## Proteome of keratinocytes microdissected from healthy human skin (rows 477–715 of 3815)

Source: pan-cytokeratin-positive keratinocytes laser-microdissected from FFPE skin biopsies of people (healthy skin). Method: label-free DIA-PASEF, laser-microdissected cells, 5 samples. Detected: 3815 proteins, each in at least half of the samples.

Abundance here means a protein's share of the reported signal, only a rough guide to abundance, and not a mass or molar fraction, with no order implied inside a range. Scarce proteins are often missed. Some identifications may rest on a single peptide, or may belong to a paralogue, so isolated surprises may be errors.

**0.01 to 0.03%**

| Gene | Accession | Protein name |
| --- | --- | --- |
| A2ML1 | A8K2U0 | Alpha-2-macroglobulin-like protein 1 |
| ABHD14B | Q96IU4 | Putative protein-lysine deacylase ABHD14B |
| ACO2 | Q99798 | Aconitate hydratase, mitochondrial |
| ACP1 | P24666 | Low molecular weight phosphotyrosine protein phosphatase |
| ADH5 | P11766 | Alcohol dehydrogenase class-3 |
| AK4 | P27144 | Adenylate kinase 4, mitochondrial |
| AKR1A1 | P14550 | Aldo-keto reductase family 1 member A1 |
| AKR1E2 | Q96JD6 | 1,5-anhydro-D-fructose reductase |
| ALDH3A1 | P30838 | Aldehyde dehydrogenase, dimeric NADP-preferring |
| ALDH4A1 | P30038 | Delta-1-pyrroline-5-carboxylate dehydrogenase, mitochondrial |
| ALDH7A1 | P49419 | Alpha-aminoadipic semialdehyde dehydrogenase |
| ANP32B | Q92688 | Acidic leucine-rich nuclear phosphoprotein 32 family member B |
| APOA1 | P02647 | Apolipoprotein A-I |
| ARF3/ARF1 | P61204 | ADP-ribosylation factor 3 |
| ARF4 | P18085 | ADP-ribosylation factor 4 |
| ARHGAP1 | Q07960 | Rho GTPase-activating protein 1 |
| ARHGDIA | P52565 | Rho GDP-dissociation inhibitor 1 |
| ARHGDIB | P52566 | Rho GDP-dissociation inhibitor 2 |
| ARL8B | Q9NVJ2 | ADP-ribosylation factor-like protein 8B |
| ASPM | Q8IZT6 | Abnormal spindle-like microcephaly-associated protein |
| ATP1B3 | P54709 | Sodium/potassium-transporting ATPase subunit beta-3 |
| ATP5F1E/ATP5F1EP2 | P56381 | ATP synthase F(1) complex subunit epsilon, mitochondrial |
| ATP5ME | P56385 | ATP synthase F(0) complex subunit e, mitochondrial |
| ATP5MF | P56134 | ATP synthase F(0) complex subunit f, mitochondrial |
| ATP5MG | O75964 | ATP synthase F(0) complex subunit g, mitochondrial |
| ATP5PD | O75947 | ATP synthase peripheral stalk subunit d, mitochondrial |
| ATP6V1B2 | P21281 | V-type proton ATPase subunit B, brain isoform |
| BLVRA | P53004 | Biliverdin reductase A |
| BLVRB | P30043 | Flavin reductase (NADPH) |
| BSG | P35613 | Basigin |
| CA2 | P00918 | Carbonic anhydrase 2 |
| CACNA1S | Q13698 | Voltage-dependent L-type calcium channel subunit alpha-1S |
| CALR | P27797 | Calreticulin |
| CAP1 | Q01518 | Adenylyl cyclase-associated protein 1 |
| CCAR2 | Q8N163 | Cell cycle and apoptosis regulator protein 2 |
| CCDC154 | A6NI56 | Coiled-coil domain-containing protein 154 |
| CD207 | Q9UJ71 | C-type lectin domain family 4 member K |
| CD44 | P16070 | CD44 antigen |
| CD83 | Q01151 | CD83 antigen |
| CDH8 | P55286 | Cadherin-8 |
| CGNL1 | Q0VF96 | Cingulin-like protein 1 |
| CHMP2A | O43633 | Charged multivesicular body protein 2a |
| CKAP4 | Q07065 | Cytoskeleton-associated protein 4 |
| CMPK1 | P30085 | UMP-CMP kinase |
| CNDP2 | Q96KP4 | Cytosolic non-specific dipeptidase |
| COL3A1 | P02461 | Collagen alpha-1(III) chain |
| COL6A1 | P12109 | Collagen alpha-1(VI) chain |
| COL6A2 | P12110 | Collagen alpha-2(VI) chain |
| COPA | P53621 | Coatomer subunit alpha |
| COPB2 | P35606 | Coatomer subunit beta' |
| CORO1B | Q9BR76 | Coronin-1B |
| CORO1C | Q9ULV4 | Coronin-1C |
| COX5A | P20674 | Cytochrome c oxidase subunit 5A, mitochondrial |
| CPVL | Q9H3G5 | Probable serine carboxypeptidase CPVL |
| CRIP2 | P52943 | Cysteine-rich protein 2 |
| CROCC | Q5TZA2 | Rootletin |
| CSNK1A1 | P48729 | Casein kinase I isoform alpha |
| DARS1 | P14868 | Aspartate--tRNA ligase, cytoplasmic |
| DCPS | Q96C86 | m7GpppX diphosphatase |
| DDX3X | O00571 | ATP-dependent RNA helicase DDX3X |
| DHX15 | O43143 | ATP-dependent RNA helicase DHX15 |
| DLAT | P10515 | Dihydrolipoyllysine-residue acetyltransferase component of pyruvate dehydrogenase complex, mitochondrial |
| DNAJB1 | P25685 | DnaJ homolog subfamily B member 1 |
| DNM2 | P50570 | Dynamin-2 |
| DSTN | P60981 | Destrin |
| ECHS1 | P30084 | Enoyl-CoA hydratase, mitochondrial |
| EEF1B2 | P24534 | Elongation factor 1-beta |
| EIF2S1 | P05198 | Eukaryotic translation initiation factor 2 subunit 1 |
| EIF3A | Q14152 | Eukaryotic translation initiation factor 3 subunit A |
| EIF3F | O00303 | Eukaryotic translation initiation factor 3 subunit F |
| EIF3H | O15372 | Eukaryotic translation initiation factor 3 subunit H |
| ELAVL1 | Q15717 | ELAV-like protein 1 |
| EPS8L2 | Q9H6S3 | Epidermal growth factor receptor kinase substrate 8-like protein 2 |
| ERP44 | Q9BS26 | Endoplasmic reticulum resident protein 44 |
| ESD | P10768 | S-formylglutathione hydrolase |
| ETFA | P13804 | Electron transfer flavoprotein subunit alpha, mitochondrial |
| FBL | P22087 | rRNA 2'-O-methyltransferase fibrillarin |
| FDX2 | Q6P4F2 | Ferredoxin-2, mitochondrial |
| FDXR | P22570 | NADPH:adrenodoxin oxidoreductase, mitochondrial |
| FKBP3 | Q00688 | Peptidyl-prolyl cis-trans isomerase FKBP3 |
| FLNC | Q14315 | Filamin-C |
| FSCN1 | Q16658 | Fascin |
| FUS | P35637 | RNA-binding protein FUS |
| GET3 | O43681 | ATPase GET3 |
| GNB4 | Q9HAV0 | Guanine nucleotide-binding protein subunit beta-4 |
| GRHPR | Q9UBQ7 | Glyoxylate reductase/hydroxypyruvate reductase |
| GSS | P48637 | Glutathione synthetase |
| GSTM3 | P21266 | Glutathione S-transferase Mu 3 |
| HADH | Q16836 | Hydroxyacyl-coenzyme A dehydrogenase, mitochondrial |
| HDAC1 | Q13547 | Histone deacetylase 1 |
| HINT1 | P49773 | Adenosine 5'-monophosphoramidase HINT1 |
| HMGB2 | P26583 | High mobility group protein B2 |
| HNRNPA0 | Q13151 | Heterogeneous nuclear ribonucleoprotein A0 |
| HNRNPD | Q14103 | Heterogeneous nuclear ribonucleoprotein D0 |
| HNRNPH3 | P31942 | Heterogeneous nuclear ribonucleoprotein H3 |
| HNRNPUL2 | Q1KMD3 | Heterogeneous nuclear ribonucleoprotein U-like protein 2 |
| HSP90AB2P | Q58FF8 | Putative heat shock protein HSP 90-beta 2 |
| HUWE1 | Q7Z6Z7 | E3 ubiquitin-protein ligase HUWE1 |
| ILF2 | Q12905 | Interleukin enhancer-binding factor 2 |
| ILF3 | Q12906 | Interleukin enhancer-binding factor 3 |
| IMPA2 | O14732 | Inositol monophosphatase 2 |
| KDM1B | Q8NB78 | Lysine-specific histone demethylase 2 |
| KHDRBS1 | Q07666 | KH domain-containing, RNA-binding, signal transduction-associated protein 1 |
| KIF3C/KIF3B | O14782 | Kinesin-like protein KIF3C |
| KMT2D | O14686 | Histone-lysine N-methyltransferase 2D |
| KRAS | P01116 | GTPase KRas |
| KTN1 | Q86UP2 | Kinectin |
| LAMB4 | A4D0S4 | Laminin subunit beta-4 |
| LAMP1 | P11279 | Lysosome-associated membrane glycoprotein 1 |
| LAMP2 | P13473 | Lysosome-associated membrane glycoprotein 2 |
| LAMTOR4 | Q0VGL1 | Ragulator complex protein LAMTOR4 |
| LCP1 | P13796 | Plastin-2 |
| LIN7C | Q9NUP9 | Protein lin-7 homolog C |
| LRPPRC | P42704 | Leucine-rich PPR motif-containing protein, mitochondrial |
| LRRC47 | Q8N1G4 | Leucine-rich repeat-containing protein 47 |
| LYPLA1 | O75608 | Acyl-protein thioesterase 1 |
| MAP3K15/MAP3K5 | Q6ZN16 | Mitogen-activated protein kinase kinase kinase 15 |
| MAP4 | P27816 | Microtubule-associated protein 4 |
| MAPK13 | O15264 | Mitogen-activated protein kinase 13 |
| MATR3 | P43243 | Matrin-3 |
| MED12 | Q93074 | Mediator of RNA polymerase II transcription subunit 12 |
| MGST2 | Q99735 | Microsomal glutathione S-transferase 2 |
| MOGS | Q13724 | Mannosyl-oligosaccharide glucosidase |
| MPST | P25325 | 3-mercaptopyruvate sulfurtransferase |
| MTCH2 | Q9Y6C9 | Mitochondrial carrier homolog 2 |
| MTHFD1 | P11586 | C-1-tetrahydrofolate synthase, cytoplasmic |
| MYLK3 | Q32MK0 | Myosin light chain kinase 3 |
| MYO1C | O00159 | Unconventional myosin-Ic |
| MYOF | Q9NZM1 | Myoferlin |
| NACA | E9PAV3 | Nascent polypeptide-associated complex subunit alpha, muscle-specific form |
| NDRG1 | Q92597 | Protein NDRG1 |
| NDUFA13 | Q9P0J0 | NADH dehydrogenase [ubiquinone] 1 alpha subcomplex subunit 13 |
| NDUFB11 | Q9NX14 | NADH dehydrogenase [ubiquinone] 1 beta subcomplex subunit 11, mitochondrial |
| NDUFC2 | O95298 | NADH dehydrogenase [ubiquinone] 1 subunit C2 |
| NDUFV1 | P49821 | NADH dehydrogenase [ubiquinone] flavoprotein 1, mitochondrial |
| NFKB1 | P19838 | Nuclear factor NF-kappa-B p105 subunit |
| NIBAN2 | Q96TA1 | Protein Niban 2 |
| NOP56 | O00567 | Nucleolar protein 56 |
| NPEPPS | P55786 | Puromycin-sensitive aminopeptidase |
| NPTN | Q9Y639 | Neuroplastin |
| NSFL1C | Q9UNZ2 | NSFL1 cofactor p47 |
| NUMA1 | Q14980 | Nuclear mitotic apparatus protein 1 |
| NUP93 | Q8N1F7 | Nuclear pore complex protein Nup93 |
| OGDH | Q02218 | 2-oxoglutarate dehydrogenase complex component E1 |
| OLA1 | Q9NTK5 | Obg-like ATPase 1 |
| OTUB1 | Q96FW1 | Ubiquitin thioesterase OTUB1 |
| PAFAH1B1 | P43034 | Platelet-activating factor acetylhydrolase IB subunit beta |
| PAFAH1B3 | Q15102 | Platelet-activating factor acetylhydrolase IB subunit alpha1 |
| PAM | P19021 | Peptidyl-glycine alpha-amidating monooxygenase |
| PCBP2 | Q15366 | Poly(rC)-binding protein 2 |
| PCMT1 | P22061 | Protein-L-isoaspartate(D-aspartate) O-methyltransferase |
| PCYOX1 | Q9UHG3 | Prenylcysteine oxidase 1 |
| PEF1 | Q9UBV8 | Peflin |
| PGAM1 | P18669 | Phosphoglycerate mutase 1 |
| PGM2 | Q96G03 | Phosphopentomutase |
| PGM5 | Q15124 | Phosphoglucomutase-like protein 5 |
| PGRMC2 | O15173 | Membrane-associated progesterone receptor component 2 |
| PML | P29590 | Protein PML |
| POF1B | Q8WVV4 | Protein POF1B |
| PPA2 | Q9H2U2 | Inorganic pyrophosphatase 2, mitochondrial |
| PPP1R13L | Q8WUF5 | RelA-associated inhibitor |
| PPP2CB | P62714 | Serine/threonine-protein phosphatase 2A catalytic subunit beta isoform |
| PPP2R1A | P30153 | Serine/threonine-protein phosphatase 2A 65 kDa regulatory subunit A alpha isoform |
| PPP3CA | Q08209 | Protein phosphatase 3 catalytic subunit alpha |
| PRKCSH | P14314 | Glucosidase 2 subunit beta |
| PRPF19 | Q9UMS4 | Pre-mRNA-processing factor 19 |
| PSMA3 | P25788 | Proteasome subunit alpha type-3 |
| PSMA7 | O14818 | Proteasome subunit alpha type-7 |
| PSMB7 | Q99436 | Proteasome subunit beta type-7 |
| PSMC1 | P62191 | 26S proteasome regulatory subunit 4 |
| PSMD11 | O00231 | 26S proteasome non-ATPase regulatory subunit 11 |
| PSMD14 | O00487 | 26S proteasome non-ATPase regulatory subunit 14 |
| PSMD5 | Q16401 | 26S proteasome non-ATPase regulatory subunit 5 |
| PTGFRN | Q9P2B2 | Prostaglandin F2 receptor negative regulator |
| PYCARD | Q9ULZ3 | Apoptosis-associated speck-like protein containing a CARD |
| RAB25 | P57735 | Ras-related protein Rab-25 |
| RAB5B | P61020 | Ras-related protein Rab-5B |
| RAB7A | P51149 | Ras-related protein Rab-7a |
| RBBP4 | Q09028 | Histone-binding protein RBBP4 |
| RBM25 | P49756 | RNA-binding protein 25 |
| RBM39 | Q14498 | RNA-binding protein 39 |
| RCC2 | Q9P258 | Protein RCC2 |
| RHOA | P61586 | Transforming protein RhoA |
| RNPEP | Q9H4A4 | Aminopeptidase B |
| RPL11 | P62913 | Large ribosomal subunit protein uL5 |
| RPL13A | P40429 | Large ribosomal subunit protein uL13 |
| RPL17 | P18621 | Large ribosomal subunit protein uL22 |
| RPL21 | P46778 | Large ribosomal subunit protein eL21 |
| RPL32 | P62910 | Large ribosomal subunit protein eL32 |
| RPL36 | Q9Y3U8 | Large ribosomal subunit protein eL36 |
| RPL36AL | Q969Q0 | Ribosomal protein eL42-like |
| RPL5 | P46777 | Large ribosomal subunit protein uL18 |
| RPL9 | P32969 | Large ribosomal subunit protein uL6 |
| RPLP1 | P05386 | Large ribosomal subunit protein P1 |
| RSL1D1 | O76021 | Ribosomal L1 domain-containing protein 1 |
| RTCB | Q9Y3I0 | RNA-splicing ligase RtcB homolog |
| RTN4 | Q9NQC3 | Reticulon-4 |
| S100A4 | P26447 | Protein S100-A4 |
| SCCPDH | Q8NBX0 | Saccharopine dehydrogenase-like oxidoreductase |
| SCN5A | Q14524 | Sodium channel protein type 5 subunit alpha |
| SDR16C5 | Q8N3Y7 | Epidermal retinol dehydrogenase 2 |
| SEPTIN9 | Q9UHD8 | Septin-9 |
| SERPINB4 | P48594 | Serpin B4 |
| SF3B1 | O75533 | Splicing factor 3B subunit 1 |
| SH3BGRL3 | Q9H299 | SH3 domain-binding glutamic acid-rich-like protein 3 |
| SH3GL1 | Q99961 | Endophilin-A2 |
| SH3GLB2 | Q9NR46 | Endophilin-B2 |
| SLC2A1 | P11166 | Solute carrier family 2, facilitated glucose transporter member 1 |
| SMAP1 | Q8IYB5 | Stromal membrane-associated protein 1 |
| SNRPD1 | P62314 | Small nuclear ribonucleoprotein Sm D1 |
| SNRPGP15/SNRPG | A8MWD9 | Putative small nuclear ribonucleoprotein G-like protein 15 |
| SRI | P30626 | Sorcin |
| SRSF1 | Q07955 | Serine/arginine-rich splicing factor 1 |
| SSB | P05455 | Lupus La protein |
| SULT1A2 | P50226 | Sulfotransferase 1A2 |
| SYNE1 | Q8NF91 | Nesprin-1 |
| SYPL1 | Q16563 | Synaptophysin-like protein 1 |
| TBC1D32 | Q96NH3 | Protein broad-minded |
| TGM3 | Q08188 | Protein-glutamine gamma-glutamyltransferase E |
| THRAP3 | Q9Y2W1 | Thyroid hormone receptor-associated protein 3 |
| TMED10 | P49755 | Transmembrane emp24 domain-containing protein 10 |
| TMX1 | Q9H3N1 | Thioredoxin-related transmembrane protein 1 |
| TOLLIP | Q9H0E2 | Toll-interacting protein |
| TOM1L2 | Q6ZVM7 | TOM1-like protein 2 |
| TRA2B | P62995 | Transformer-2 protein homolog beta |
| TSTD1 | Q8NFU3 | Thiosulfate:glutathione sulfurtransferase |
| TUBB2A | Q13885 | Tubulin beta-2A chain |
| TUFT1 | Q9NNX1 | Tuftelin |
| TXNL1 | O43396 | Thioredoxin-like protein 1 |
| UBA2 | Q9UBT2 | SUMO-activating enzyme subunit 2 |
| UBE2D3 | P61077 | Ubiquitin-conjugating enzyme E2 D3 |
| UBE2V1 | Q13404 | Ubiquitin-conjugating enzyme E2 variant 1 |
| VAPA | Q9P0L0 | Vesicle-associated membrane protein-associated protein A |
| VASP | P50552 | Vasodilator-stimulated phosphoprotein |
| VDAC1 | P21796 | Non-selective voltage-gated ion channel VDAC1 |
| VPS26A | O75436 | Vacuolar protein sorting-associated protein 26A |
| VPS4B | O75351 | Vacuolar protein sorting-associated protein 4B |
| WASF2 | Q9Y6W5 | Actin-binding protein WASF2 |
| ZNF207 | O43670 | BUB3-interacting and GLEBS motif-containing protein ZNF207 |